== von Willebrand factor A domain-containing protein 3A (Vwa3a) in Mus musculus ==

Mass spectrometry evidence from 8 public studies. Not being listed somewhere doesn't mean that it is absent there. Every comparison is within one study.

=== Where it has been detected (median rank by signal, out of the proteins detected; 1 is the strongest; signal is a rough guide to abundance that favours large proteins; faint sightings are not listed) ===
cortical GFP-negative cells  #1800 of 4700 (1 study)
N9 microglia  #3500 of 6300 (1 study)
NSC-34 cells  #3500 of 6300 (1 study)
cortical astrocytes  #4200 of 6500 (1 study)
femur  #4100 of 6200 (1 study)
forearm bone  #4400 of 6400 (1 study)
spermatogonia  #4900 of 7300 (1 study)
lung  #6000 of 9700 (1 study)
testis  #5800 of 8400 (1 study)

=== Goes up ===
LPS and IL-4 (24 h) vs naive [CD19+ B cells sorted from lymph nodes of adult C57BL/6 mice]: 2.6x (n=3)

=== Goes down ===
Mov10l1 conditional knockout vs littermate control [testes of adult mice]: quantified only in Control (n=5)